## RE68879p (Dmel\CG17168), Drosophila melanogaster

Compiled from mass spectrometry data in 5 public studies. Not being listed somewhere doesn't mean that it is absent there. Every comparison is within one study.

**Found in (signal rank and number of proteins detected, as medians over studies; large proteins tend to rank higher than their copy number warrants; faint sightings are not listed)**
larva: no. 2700 of 5000 (1 study)

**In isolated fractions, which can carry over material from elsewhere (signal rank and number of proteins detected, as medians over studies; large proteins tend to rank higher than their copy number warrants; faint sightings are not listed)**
embryo, nucleus: no. 890 of 3600 (1 study)

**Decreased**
Virilizer knockdown vs lacZ control knockdown, in Drosophila S2R+ cells: 1.6× (n=4)

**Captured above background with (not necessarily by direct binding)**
UV crosslinked vs non-crosslinked, in oligo-dT polyA+ RNA pull-downs from Drosophila S2 cells: 4.4× (n=3)

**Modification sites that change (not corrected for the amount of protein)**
K408 SUMOylation (diGly remnant on lysine) (Q9W5Q1): 6xHis-SUMO-TR pull-down vs wild-type control pull-down, in ovaries of adult Drosophila melanogaster, Ni-affinity purified and K-GG enriched: quantified only in His-SUMO (n=3)